## Raver2 (Ribonucleoprotein PTB-binding 2), Mus musculus [Q7TPD6]

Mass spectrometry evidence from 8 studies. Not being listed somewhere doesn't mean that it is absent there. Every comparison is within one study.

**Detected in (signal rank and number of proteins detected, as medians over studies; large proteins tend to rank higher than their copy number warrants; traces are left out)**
• neural progenitor cells | #840 of 6300 (1 study)
• retinal progenitor cells | #2300 of 4700 (1 study)
• podocytes | #2200 of 3500 (1 study)
• mini-oocytes | #3400 of 6000 (1 study)
• embryonic stem cells | #3900 of 7200 (1 study)
• glomeruli | #4800 of 9700 (1 study)
• kidney glomerulus | #5100 of 8800 (1 study)

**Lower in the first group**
• zygotene vs leptotene spermatocytes [sorted male germ cells from mouse testis]: 2.2-fold (n=3)